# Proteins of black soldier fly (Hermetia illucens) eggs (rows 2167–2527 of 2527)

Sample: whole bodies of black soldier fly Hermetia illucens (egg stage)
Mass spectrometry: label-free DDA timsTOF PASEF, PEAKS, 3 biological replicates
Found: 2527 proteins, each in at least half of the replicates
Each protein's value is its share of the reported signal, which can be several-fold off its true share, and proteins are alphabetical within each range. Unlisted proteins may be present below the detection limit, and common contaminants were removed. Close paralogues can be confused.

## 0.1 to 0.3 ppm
Id	Description
XP_037902510.1	uncharacterized protein LOC119646199
XP_037902753.1	peptidyl-tRNA hydrolase ICT1 mitochondrial
XP_037902791.1	RNA polymerase II subunit A C-terminal domain phosphatase
XP_037902819.1	J domain-containing protein CG6693
XP_037902841.1	uncharacterized protein LOC119646464
XP_037902909.1	E3 ubiquitin-protein ligase ZNF598
XP_037903375.1	ataxin-10
XP_037903387.1	uncharacterized protein LOC119646842 isoform X2
XP_037903680.1	augmin complex subunit dgt3
XP_037903696.1	chromodomain-helicase-DNA-binding protein 7 isoform X5
XP_037903757.1	signal-induced proliferation-associated 1-like protein 2
XP_037904056.1	dymeclin
XP_037904260.1	E3 ubiquitin-protein ligase Nedd-4 isoform X8
XP_037904381.1	RNA exonuclease 4
XP_037904496.1	ubiquitin-like-conjugating enzyme ATG3
XP_037904803.1	protein phosphatase 1 regulatory subunit 16A-like
XP_037905097.1	RNA polymerase-associated protein CTR9 homolog
XP_037905113.1	tectonin beta-propeller repeat-containing protein isoform X2
XP_037905491.1	coronin-2B-like isoform X2
XP_037905526.1	kelch domain-containing protein 4
XP_037905740.1	YTH domain-containing protein 1 isoform X2
XP_037905841.1	alpha- and gamma-adaptin-binding protein p34
XP_037905915.1	serine/threonine-protein kinase mig-15 isoform X14
XP_037905961.1	BET1 homolog
XP_037906661.1	general transcription and DNA repair factor IIH helicase subunit XPB
XP_037906856.1	girdin isoform X2
XP_037906876.1	multifunctional methyltransferase subunit TRM112-like protein
XP_037906896.1	uncharacterized protein LOC119649016
XP_037907012.1	uncharacterized protein LOC119649084
XP_037907597.1	uncharacterized protein LOC119649501
XP_037907976.1	kinesin-like protein KIF18A isoform X3
XP_037908253.1	proline-rich protein PRCC
XP_037908280.1	DNA-directed RNA polymerases I II and III subunit RPABC5
XP_037908372.1	insulin-like growth factor-binding protein complex acid labile subunit
XP_037908458.1	serine/threonine-protein kinase PITSLRE isoform X2
XP_037908459.1	distal membrane-arm assembly complex protein 2
XP_037908637.1	nuclear receptor coactivator 5
XP_037908641.1	ubiquitin carboxyl-terminal hydrolase 38
XP_037908964.1	uncharacterized protein LOC119650355
XP_037908972.1	serine/arginine repetitive matrix protein 2 isoform X4
XP_037909481.1	metal transporter CNNM4 isoform X1
XP_037909931.1	vesicle transport protein SEC20
XP_037910229.1	kelch-like protein 28 isoform X3
XP_037910514.1	exosome complex component RRP40
XP_037910692.1	AP-1 complex subunit sigma-2 isoform X1
XP_037910945.1	traB domain-containing protein
XP_037911035.1	carbohydrate sulfotransferase 1-like
XP_037911419.1	transcription initiation factor IIB
XP_037911488.1	beta-hexosaminidase subunit beta-like
XP_037911869.1	protein YIF1B isoform X2
XP_037912286.1	V-type proton ATPase 116 kDa subunit a1 isoform X2
XP_037912360.1	Golgi to ER traffic protein 4 homolog
XP_037912516.1	probable chitinase 2
XP_037912634.1	UPF0565 protein C2orf69 homolog
XP_037912768.1	ADP-ribosylation factor-like protein 2
XP_037912802.1	N-alpha-acetyltransferase 40
XP_037912895.1	WD40 repeat-containing protein SMU1
XP_037912897.1	villin-like protein quail isoform X2
XP_037912973.1	cell division cycle 5-like protein
XP_037913015.1	serine/threonine-protein kinase OSR1
XP_037913045.1	U4/U6 small nuclear ribonucleoprotein Prp4
XP_037914056.1	choline transporter-like 2 isoform X4
XP_037914122.1	probable 39S ribosomal protein L49 mitochondrial
XP_037914248.1	NTF2-related export protein
XP_037914720.1	uncharacterized protein LOC119653789
XP_037914908.1	PEST proteolytic signal-containing nuclear protein-like
XP_037915117.1	protein strawberry notch
XP_037915291.1	actin-related protein 5 isoform X1
XP_037915322.1	KH domain-containing RNA-binding signal transduction-associated protein 2-like isoform X2
XP_037915379.1	cytosolic Fe-S cluster assembly factor NUBP1 homolog
XP_037915532.1	N-alpha-acetyltransferase 30A
XP_037915706.1	uncharacterized protein LOC119654387 isoform X3
XP_037915890.1	trafficking protein particle complex subunit 5
XP_037915934.1	ubiquinone biosynthesis O-methyltransferase mitochondrial
XP_037915977.1	ubiquitin-conjugating enzyme E2 R2
XP_037915984.1	probable oligoribonuclease isoform X2
XP_037916257.1	uncharacterized protein LOC119654785
XP_037916332.1	squamous cell carcinoma antigen recognized by T-cells 3
XP_037916363.1	2-methoxy-6-polyprenyl-1 4-benzoquinol methylase mitochondrial
XP_037916563.1	succinate dehydrogenase assembly factor 2-A mitochondrial
XP_037916601.1	anaphase-promoting complex subunit 7
XP_037916639.1	vacuolar protein sorting-associated protein 33A
XP_037916758.1	uncharacterized protein LOC119655108
XP_037916908.1	graves disease carrier protein homolog isoform X2
XP_037916915.1	CTD nuclear envelope phosphatase 1 homolog isoform X1
XP_037917091.1	histone H1-like
XP_037917126.1	transmembrane protein 199
XP_037917248.1	histone H1-like
XP_037917297.1	39S ribosomal protein L18 mitochondrial
XP_037917298.1	cytochrome b-c1 complex subunit 9
XP_037917554.1	phenoloxidase-activating factor 2-like
XP_037918165.1	general transcription and DNA repair factor IIH helicase subunit XPD
XP_037918592.1	G protein-coupled receptor kinase 1 isoform X2
XP_037918674.1	phosphorylase b kinase gamma catalytic chain liver/testis isoform isoform X6
XP_037918803.1	uncharacterized protein CG5902
XP_037918836.1	ras-related protein Ral-a isoform X1
XP_037919016.1	ADP-ribosylation factor-related protein 1
XP_037919070.1	5-demethoxyubiquinone hydroxylase mitochondrial
XP_037919258.1	PCI domain-containing protein 2 homolog
XP_037919770.1	uncharacterized protein LOC119657087
XP_037919840.1	transmembrane emp24 domain-containing protein 5
XP_037919940.1	glutathione S-transferase theta-1-like
XP_037920221.1	epimerase family protein SDR39U1
XP_037920291.1	B-box type zinc finger protein ncl-1 isoform X1
XP_037920324.1	targeting protein for Xklp2 homolog isoform X2
XP_037920916.1	uncharacterized protein LOC119657863
XP_037920981.1	pleiotropic regulator 1
XP_037921172.1	protein FAN-like
XP_037921223.1	alcohol dehydrogenase class-3-like partial
XP_037921447.1	'2'' 5''-phosphodiesterase 12
XP_037921782.1	telomere length regulation protein TEL2 homolog isoform X2
XP_037922164.1	39S ribosomal protein L42 mitochondrial
XP_037922169.1	serine/threonine-protein kinase 16
XP_037922378.1	charged multivesicular body protein 2a
XP_037922470.1	claspin
XP_037922480.1	zinc finger protein ZPR1 isoform X3
XP_037922499.1	HBS1-like protein isoform X2
XP_037922539.1	CD81 protein
XP_037922567.1	ATP-dependent 6-phosphofructokinase isoform X8
XP_037922720.1	U1 small nuclear ribonucleoprotein 70 kDa isoform X2
XP_037922751.1	DNA-directed RNA polymerase II subunit RPB7
XP_037922824.1	uncharacterized protein LOC119659011
XP_037922847.1	SET and MYND domain-containing protein 5 isoform X2
XP_037922884.1	GPN-loop GTPase 3
XP_037923111.1	syntaxin-18
XP_037923152.1	mannose-1-phosphate guanyltransferase beta
XP_037923336.1	uroporphyrinogen-III synthase
XP_037923370.1	30S ribosomal protein S11
XP_037923400.1	dipeptidyl peptidase 9
XP_037923401.1	probable 28S ribosomal protein S16 mitochondrial
XP_037923501.1	longitudinals lacking protein isoforms A/B/D/L isoform X5
XP_037923604.1	glucose dehydrogenase
XP_037923626.1	kelch repeat and BTB domain-containing protein 3-like
XP_037923677.1	tetratricopeptide repeat protein 1
XP_037923729.1	casein kinase I isoform X5
XP_037923760.1	another transcription unit protein
XP_037923941.1	putative elongator complex protein 1
XP_037924055.1	regulator of nonsense transcripts 3B isoform X2
XP_037924118.1	sphingomyelin phosphodiesterase 4
XP_037924519.1	deoxyhypusine hydroxylase
XP_037924607.1	guanine nucleotide-binding protein-like 3 homolog
XP_037924644.1	programmed cell death protein 2-like
XP_037925251.1	cyclin-dependent kinases regulatory subunit
XP_037925481.1	aminomethyltransferase mitochondrial
XP_037925565.1	Na(+)/H(+) exchange regulatory cofactor NHE-RF1
XP_037925682.1	uncharacterized protein LOC119660859
XP_037925998.1	phosphatidylinositol 3-kinase regulatory subunit alpha isoform X2
XP_037926451.1	(Lyso)-N-acylphosphatidylethanolamine lipase isoform X3
XP_037926613.1	juvenile hormone epoxide hydrolase 1-like isoform X1
XP_037926967.1	FAD-linked sulfhydryl oxidase ALR
XP_037927151.1	ester hydrolase C11orf54 homolog
XP_037927201.1	peroxisomal membrane protein 11A

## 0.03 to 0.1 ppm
Gene or accession	Protein
XP_037902646.1	cyclin-dependent kinase 5 homolog
XP_037902665.1	RNA-binding protein 39 isoform X2
XP_037902826.1	N(G) N(G)-dimethylarginine dimethylaminohydrolase 1
XP_037902852.1	inactive pancreatic lipase-related protein 1-like
XP_037902906.1	vacuolar protein sorting-associated protein 28 homolog
XP_037903079.1	uncharacterized protein LOC119646638
XP_037903091.1	craniofacial development protein 1
XP_037903178.1	peptidylprolyl isomerase domain and WD repeat-containing protein 1 isoform X2
XP_037903339.1	derlin-1
XP_037903406.1	peptidyl-prolyl cis-trans isomerase H
XP_037903849.1	putative gamma-glutamylcyclotransferase CG2811
XP_037904035.1	stress-activated protein kinase JNK isoform X2
XP_037904333.1	fas-associated death domain protein
XP_037904726.1	cyclin-dependent kinase 14 isoform X2
XP_037905685.1	uncharacterized protein LOC119648176 isoform X2
XP_037905855.1	U4/U6 small nuclear ribonucleoprotein Prp31
XP_037905948.1	probable 28S ribosomal protein S26 mitochondrial
XP_037906025.1	uncharacterized protein LOC119648370
XP_037906550.1	uridine-cytidine kinase-like 1 isoform X4
XP_037906730.1	2-phosphoxylose phosphatase 1
XP_037906755.1	elongator complex protein 5
XP_037906777.1	adrenodoxin-like protein 2 mitochondrial
XP_037906913.1	glycerol kinase
XP_037906950.1	nucleosome-remodeling factor subunit NURF301 isoform X3
XP_037907045.1	protein FAM76A
XP_037907057.1	exosome complex component MTR3
XP_037907197.1	protein spaetzle-like
XP_037907504.1	general transcription factor IIH subunit 4
XP_037907604.1	RNA-binding protein 45
XP_037908004.1	G2/mitotic-specific cyclin-A
XP_037908223.1	zinc finger protein 706-like
XP_037908240.1	probable proline--tRNA ligase mitochondrial isoform X2
XP_037908448.1	aldo-keto reductase family 1 member B1-like
XP_037908512.1	matrix-remodeling-associated protein 7
XP_037908518.1	MIP18 family protein galla-1 isoform X2
XP_037908534.1	general transcription factor IIH subunit 2
XP_037908905.1	T-cell immunomodulatory protein
XP_037908934.1	structural maintenance of chromosomes protein 5
XP_037908951.1	kinesin-like protein KIF23 isoform X2
XP_037909165.1	uncharacterized protein LOC119650424 isoform X1
XP_037909460.1	cholinesterase isoform X2
XP_037909567.1	serine protease gd-like
XP_037909638.1	carnitine O-acetyltransferase-like isoform X2
XP_037910097.1	protein D3-like
XP_037910267.1	hamartin
XP_037910476.1	putative transferase CAF17 homolog mitochondrial
XP_037910494.1	non-lysosomal glucosylceramidase isoform X2
XP_037910507.1	THO complex subunit 1
XP_037910510.1	ras-related protein Rab-9B
XP_037910746.1	protein lingerer isoform X6
XP_037910793.1	adenylosuccinate lyase-like
XP_037910925.1	patj homolog
XP_037910996.1	uncharacterized protein DDB_G0271670
XP_037911015.1	uncharacterized protein LOC119651477
XP_037911032.1	protein BUD31 homolog
XP_037911227.1	FAD-dependent oxidoreductase domain-containing protein 1
XP_037911245.1	probable elongator complex protein 2
XP_037911519.1	muscle M-line assembly protein unc-89-like isoform X2
XP_037911693.1	ubiquitin carboxyl-terminal hydrolase isoform X1
XP_037911751.1	speckle-type POZ protein-like
XP_037911819.1	uncharacterized protein LOC119651981 isoform X2
XP_037911908.1	lysosomal acid phosphatase-like
XP_037912251.1	succinate dehydrogenase [ubiquinone] cytochrome b small subunit mitochondrial
XP_037912514.1	uncharacterized protein LOC119652444
XP_037912668.1	uncharacterized protein LOC119652536 isoform X4
XP_037912681.1	neprilysin-4-like
XP_037912777.1	aldo-keto reductase family 1 member B1-like
XP_037912905.1	brain tumor protein
XP_037913085.1	golgin subfamily A member 4-like
XP_037913091.1	synaptic functional regulator FMR1 isoform X3
XP_037913202.1	protein amalgam-like isoform X2
XP_037913300.1	type-2 histone deacetylase 1-like
XP_037913427.1	dynamin-1-like protein isoform X3
XP_037913430.1	pyrroline-5-carboxylate reductase-like
XP_037913469.1	trafficking protein particle complex subunit 4
XP_037913494.1	AT-rich interactive domain-containing protein 2 isoform X3
XP_037913595.1	uncharacterized protein LOC119653136
XP_037913760.1	putative mediator of RNA polymerase II transcription subunit 26 isoform X3
XP_037913821.1	ubiquitin-conjugating enzyme E2-24 kDa
XP_037913912.1	farnesol dehydrogenase-like
XP_037914061.1	zinc finger CCCH domain-containing protein 18 isoform X3
XP_037914081.1	guanine nucleotide-binding protein G(s) subunit alpha
XP_037914330.1	carnosine N-methyltransferase isoform X2
XP_037914698.1	tRNA selenocysteine 1-associated protein 1
XP_037914719.1	transcriptional regulator ATRX homolog
XP_037914738.1	reticulon-1-A isoform X4
XP_037915537.1	uroporphyrinogen decarboxylase isoform X1
XP_037915555.1	polyadenylate-binding protein isoform X2
XP_037915565.1	inositol-3-phosphate synthase
XP_037915606.1	damage-control phosphatase ARMT1-like
XP_037915608.1	thioredoxin mitochondrial
XP_037915609.1	exosome complex component RRP4
XP_037915628.1	histone-lysine N-methyltransferase PR-Set7
XP_037915797.1	arginyl-tRNA--protein transferase 1 isoform X3
XP_037915880.1	general odorant-binding protein 99a-like
XP_037915911.1	GTPase Era mitochondrial
XP_037916068.1	macoilin
XP_037916090.1	apyrase-like
XP_037916136.1	DNA polymerase interacting tetratricopeptide repeat-containing protein of 47 kDa
XP_037916226.1	uncharacterized protein LOC119654757
XP_037916277.1	Sjoegren syndrome nuclear autoantigen 1 homolog
XP_037916355.1	neurogenic protein mastermind
XP_037916432.1	ankyrin repeat domain-containing protein 13D isoform X2
XP_037916507.1	28 kDa heat- and acid-stable phosphoprotein-like
XP_037916837.1	protein obstructor-E-like
XP_037916865.1	PAN2-PAN3 deadenylation complex catalytic subunit PAN2 isoform X3
XP_037916874.1	cytospin-A-like isoform X6
XP_037916889.1	eukaryotic translation initiation factor 2-alpha kinase 1-like
XP_037916905.1	uncharacterized protein LOC119655205
XP_037916992.1	serine/threonine-protein kinase 10 isoform X2
XP_037917112.1	DNA replication inhibitor plutonium isoform X2
XP_037917144.1	cytosol aminopeptidase-like isoform X5
XP_037917229.1	39S ribosomal protein L33 mitochondrial
XP_037917427.1	SLIT-ROBO Rho GTPase-activating protein 1-like
XP_037917429.1	uncharacterized protein LOC119655573
XP_037917523.1	GATOR complex protein WDR24
XP_037917617.1	probable cysteine--tRNA ligase mitochondrial
XP_037917683.1	tyrosine-protein phosphatase corkscrew
XP_037917703.1	uncharacterized protein LOC119655730
XP_037917920.1	far upstream element-binding protein 1 isoform X5
XP_037917941.1	H/ACA ribonucleoprotein complex non-core subunit NAF1
XP_037918040.1	alpha-ketoglutarate-dependent dioxygenase alkB homolog 6
XP_037918207.1	calpain-A isoform X6
XP_037918218.1	UPF0488 protein CG14286
XP_037918438.1	uncharacterized protein LOC119656165
XP_037918616.1	tubulin beta-3 chain
XP_037918645.1	SR-related and CTD-associated factor 4 isoform X2
XP_037918802.1	neurogenic locus Notch protein
XP_037918863.1	protein toll-like
XP_037918883.1	heat shock protein beta-1 isoform X1
XP_037918978.1	RING finger protein 141-like
XP_037918987.1	cecropin-like peptide 1
XP_037919036.1	amyloid-beta A4 precursor protein-binding family A member 1 isoform X6
XP_037919359.1	zinc finger protein hangover
XP_037919405.1	kinesin-like protein Klp10A isoform X2
XP_037919498.1	nucleolar GTP-binding protein 1
XP_037919514.1	adenylyltransferase and sulfurtransferase MOCS3
XP_037919883.1	protein LST8 homolog
XP_037919929.1	elongator complex protein 3
XP_037919931.1	peptidoglycan-recognition protein 1-like isoform X2
XP_037920051.1	DNA excision repair protein ERCC-1
XP_037920241.1	protein yippee
XP_037920388.1	IWS1-like protein
XP_037920604.1	eukaryotic translation initiation factor 3 subunit G-1 isoform X1
XP_037920713.1	uncharacterized protein LOC119657741
XP_037920861.1	negative elongation factor B
XP_037920915.1	TBC1 domain family member 22B
XP_037920956.1	protein lava lamp
XP_037920958.1	probable tyrosyl-DNA phosphodiesterase
XP_037921193.1	circumsporozoite protein
XP_037921214.1	beta-lactamase-like protein 2 homolog
XP_037921321.1	CD109 antigen-like isoform X26
XP_037921528.1	protein misato
XP_037921566.1	mitochondrial inner membrane protease subunit 1
XP_037921569.1	uncharacterized protein LOC119658316
XP_037921652.1	protein brunelleschi isoform X2
XP_037921874.1	cytoplasmic dynein 1 intermediate chain isoform X15
XP_037921977.1	uncharacterized protein LOC119658589
XP_037922128.1	calcium/calmodulin-dependent protein kinase kinase 1
XP_037922161.1	cyclin-dependent kinase 10
XP_037922195.1	uncharacterized protein LOC119658684
XP_037922549.1	protein sarah
XP_037922622.1	centrosome-associated zinc finger protein CP190 isoform X2
XP_037922642.1	uncharacterized protein LOC119658908
XP_037922802.1	YTH domain-containing family protein isoform X2
XP_037922914.1	zinc finger MYM-type protein 3
XP_037922949.1	sorbitol dehydrogenase-like
XP_037923000.1	regulator of gene activity isoform X4
XP_037923018.1	protein phosphatase 1E isoform X2
XP_037923032.1	GRIP and coiled-coil domain-containing protein 2
XP_037923351.1	28S ribosomal protein S18a mitochondrial
XP_037923358.1	ubiquinone biosynthesis protein COQ9 mitochondrial
XP_037923388.1	protein eiger isoform X2
XP_037923509.1	antichymotrypsin-2-like isoform X1
XP_037923513.1	antichymotrypsin-2-like isoform X5
XP_037923801.1	WASH complex subunit 2 isoform X1
XP_037924052.1	tRNA (adenine(58)-N(1))-methyltransferase catalytic subunit TRMT61A isoform X2
XP_037924195.1	E3 ubiquitin-protein ligase TRIM33 isoform X3
XP_037924206.1	jupiter microtubule associated homolog 1 isoform X1
XP_037924356.1	insulin-like receptor
XP_037924415.1	protein N-terminal asparagine amidohydrolase
XP_037924501.1	general transcription factor IIF subunit 1
XP_037924720.1	uncharacterized protein LOC119660317
XP_037924753.1	uncharacterized protein LOC119660339 isoform X1
XP_037924887.1	microtubule-associated protein Jupiter isoform X4
XP_037925050.1	tubulin-specific chaperone C
XP_037925064.1	protein CEBPZOS
XP_037925315.1	protein suppressor of sable-like isoform X2
XP_037925585.1	epidermal growth factor receptor kinase substrate 8-like protein 1
XP_037925665.1	calcium/calmodulin-dependent protein kinase type II alpha chain isoform X16
XP_037925723.1	lipoma-preferred partner
XP_037925839.1	forkhead box protein K1
XP_037926529.1	zinc finger CCHC domain-containing protein 8 homolog
XP_037926536.1	bridging integrator 2 isoform X2
XP_037926786.1	pre-mRNA-processing factor 40 homolog A
XP_037926902.1	pancreatic triacylglycerol lipase-like

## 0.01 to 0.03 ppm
Id	Protein
XP_037903082.1	U2 snRNP-associated SURP motif-containing protein
XP_037905365.1	augmin complex subunit dgt6-like isoform X3
XP_037911652.1	evolutionarily conserved signaling intermediate in Toll pathway mitochondrial
XP_037913255.1	alpha-methylacyl-CoA racemase
XP_037913748.1	sushi von Willebrand factor type A EGF and pentraxin domain-containing protein 1 isoform X3
XP_037914832.1	transmembrane GTPase Marf isoform X3
XP_037915946.1	mitochondrial import inner membrane translocase subunit Tim22
XP_037917643.1	trithorax group protein osa
XP_037917898.1	EKC/KEOPS complex subunit LAGE3
XP_037919353.1	catenin alpha isoform X7
XP_037920115.1	pyridoxal-dependent decarboxylase domain-containing protein 1
XP_037923156.1	general transcription factor IIH subunit 3
XP_037925402.1	mesoderm induction early response protein 1